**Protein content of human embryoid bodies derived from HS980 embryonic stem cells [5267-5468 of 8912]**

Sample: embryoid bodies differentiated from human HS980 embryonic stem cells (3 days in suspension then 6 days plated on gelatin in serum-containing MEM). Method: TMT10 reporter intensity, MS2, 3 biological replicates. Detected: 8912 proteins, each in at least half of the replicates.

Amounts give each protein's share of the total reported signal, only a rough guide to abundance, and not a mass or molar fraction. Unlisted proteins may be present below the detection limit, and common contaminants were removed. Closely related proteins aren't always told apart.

5267. BCS1L; 29 ppm
5268. RMND5B; 29 ppm
5269. KMT2B; 29 ppm
5270. CAB39L; 29 ppm
5271. CCDC71L; 29 ppm
5272. RTTN; 29 ppm
5273. TSEN2; 29 ppm
5274. RFT1; 29 ppm
5275. GTSE1; 29 ppm
5276. CRELD2; 29 ppm
5277. EIF4EBP2; 29 ppm
5278. ARHGAP28; 29 ppm
5279. GTPBP2; 29 ppm
5280. RPS6KC1; 29 ppm
5281. CHD3; 29 ppm
5282. NR2F6; 29 ppm
5283. UTF1; 29 ppm
5284. TANGO6; 29 ppm
5285. RBM33; 29 ppm
5286. SC5D; 29 ppm
5287. DNAJC5; 29 ppm
5288. PTK2B; 29 ppm
5289. MAOA; 29 ppm
5290. BICD1; 29 ppm
5291. BCAT2; 29 ppm
5292. PPP2CB; 29 ppm
5293. ZNF512B; 29 ppm
5294. CORO2B; 29 ppm
5295. ACADS; 29 ppm
5296. BUD13; 29 ppm
5297. TSPAN31; 29 ppm
5298. TEAD1; 29 ppm
5299. POU5F1; 29 ppm
5300. UBE2G2; 29 ppm
5301. VPS13D; 29 ppm
5302. PHKG2; 28 ppm
5303. STX2; 28 ppm
5304. MCC; 28 ppm
5305. PROSER1; 28 ppm
5306. CHCHD6; 28 ppm
5307. P3H2; 28 ppm
5308. GPR89B/GPR89A; 28 ppm
5309. GMEB1; 28 ppm
5310. GATC; 28 ppm
5311. ZNF428; 28 ppm
5312. KYAT1; 28 ppm
5313. MRPL51; 28 ppm
5314. CDC42EP3; 28 ppm
5315. MRPL57; 28 ppm
5316. LRCH1; 28 ppm
5317. PDCL; 28 ppm
5318. SFXN3; 28 ppm
5319. THAP11; 28 ppm
5320. DDB2; 28 ppm
5321. UBE2F; 28 ppm
5322. DCAF11; 28 ppm
5323. SOX13; 28 ppm
5324. NDUFS5; 28 ppm
5325. ANKRD27; 28 ppm
5326. MT1X; 28 ppm
5327. MRPL30; 28 ppm
5328. ZNF830; 28 ppm
5329. HSPA6/HSPA7; 28 ppm
5330. KIFAP3; 28 ppm
5331. EAPP; 28 ppm
5332. FEZ2; 28 ppm
5333. BCAR3; 28 ppm
5334. MRTFB; 28 ppm
5335. RPUSD3; 28 ppm
5336. RABGAP1L; 28 ppm
5337. WDR47; 28 ppm
5338. F8A1; 28 ppm
5339. CCDC120; 28 ppm
5340. CACUL1; 28 ppm
5341. NADSYN1; 28 ppm
5342. EIF1AD; 28 ppm
5343. TRAPPC2B/TRAPPC2; 28 ppm
5344. IAH1; 28 ppm
5345. QSOX2; 28 ppm
5346. NUDT4; 28 ppm
5347. DDX49; 28 ppm
5348. WEE1; 28 ppm
5349. CCNT2; 28 ppm
5350. PROSER2; 28 ppm
5351. B3GNT2; 28 ppm
5352. ESPL1; 28 ppm
5353. UNG; 28 ppm
5354. GLRX5; 28 ppm
5355. ATAD5; 28 ppm
5356. PRR12; 28 ppm
5357. CRACD; 28 ppm
5358. PRAF2; 28 ppm
5359. TPRKB; 28 ppm
5360. CTNNAL1; 28 ppm
5361. TRAPPC10; 28 ppm
5362. CCKBR; 28 ppm
5363. DCLK1; 28 ppm
5364. CWC25; 28 ppm
5365. ERVV-1/ERVV-2; 28 ppm
5366. NFX1; 28 ppm
5367. SYNC; 28 ppm
5368. PRKRIP1; 28 ppm
5369. LZTR1; 28 ppm
5370. NDUFA7; 28 ppm
5371. ERCC4; 28 ppm
5372. MRPS26; 28 ppm
5373. GRB7; 28 ppm
5374. OSTM1; 27 ppm
5375. VAT1L; 27 ppm
5376. ATF2; 27 ppm
5377. FBXL19; 27 ppm
5378. PIK3CA; 27 ppm
5379. RIPOR2; 27 ppm
5380. APC; 27 ppm
5381. JAM3; 27 ppm
5382. HPS5; 27 ppm
5383. ACTR5; 27 ppm
5384. PTPRJ; 27 ppm
5385. GMIP; 27 ppm
5386. RPLP1; 27 ppm
5387. ATL1; 27 ppm
5388. NUS1; 27 ppm
5389. DCP1B; 27 ppm
5390. HEATR6; 27 ppm
5391. CDR2L; 27 ppm
5392. FARP2; 27 ppm
5393. TBC1D17; 27 ppm
5394. AP3M2; 27 ppm
5395. SLC38A9; 27 ppm
5396. FPGT; 27 ppm
5397. POLR2D; 27 ppm
5398. TFAP2C; 27 ppm
5399. DHDDS; 27 ppm
5400. ZDHHC3; 27 ppm
5401. MAP1LC3B/MAP1LC3B2; 27 ppm
5402. SURF1; 27 ppm
5403. TMSB15B/TMSB15A; 27 ppm
5404. CCDC8; 27 ppm
5405. TADA3; 27 ppm
5406. ZNF131; 27 ppm
5407. DTNA; 27 ppm
5408. MYO9A; 27 ppm
5409. ETNK1; 27 ppm
5410. CDS2; 27 ppm
5411. SLC25A29; 27 ppm
5412. MRPL43; 27 ppm
5413. TMEM201; 27 ppm
5414. CCNYL1; 27 ppm
5415. LIMD2; 27 ppm
5416. ZSCAN10; 27 ppm
5417. ACTR6; 27 ppm
5418. SCLT1; 27 ppm
5419. RAB3D; 27 ppm
5420. ZNFX1; 27 ppm
5421. TIMMDC1; 27 ppm
5422. PRTFDC1; 27 ppm
5423. AKAP11; 27 ppm
5424. METTL9; 27 ppm
5425. TSPYL5; 27 ppm
5426. WNK2; 27 ppm
5427. CARMIL2; 27 ppm
5428. ATXN3; 27 ppm
5429. ZFTRAF1; 27 ppm
5430. KATNA1; 27 ppm
5431. PTGES; 27 ppm
5432. UPRT; 27 ppm
5433. NT5DC3; 27 ppm
5434. ALG8; 27 ppm
5435. BRCA2; 27 ppm
5436. REL; 27 ppm
5437. AGPAT5; 27 ppm
5438. SLC30A9; 27 ppm
5439. SALL1; 27 ppm
5440. SLC38A2; 27 ppm
5441. AMDHD2; 27 ppm
5442. HOMER3; 27 ppm
5443. IBA57; 27 ppm
5444. WIPF1; 27 ppm
5445. TBCEL; 27 ppm
5446. KLHDC4; 27 ppm
5447. MAFG; 27 ppm
5448. MAOB; 26 ppm
5449. TTC7B; 26 ppm
5450. PCBD2; 26 ppm
5451. ALKBH4; 26 ppm
5452. RNF220; 26 ppm
5453. PYCR3; 26 ppm
5454. CD74; 26 ppm
5455. VLDLR; 26 ppm
5456. PLEKHF2; 26 ppm
5457. MEAF6; 26 ppm
5458. LPL; 26 ppm
5459. SLC7A6OS; 26 ppm
5460. CDK4; 26 ppm
5461. CDC20; 26 ppm
5462. AP4B1; 26 ppm
5463. CCDC14; 26 ppm
5464. TPM1; 26 ppm
5465. FAM133B/FAM133A; 26 ppm
5466. TERF2IP; 26 ppm
5467. PAM; 26 ppm
5468. GFER; 26 ppm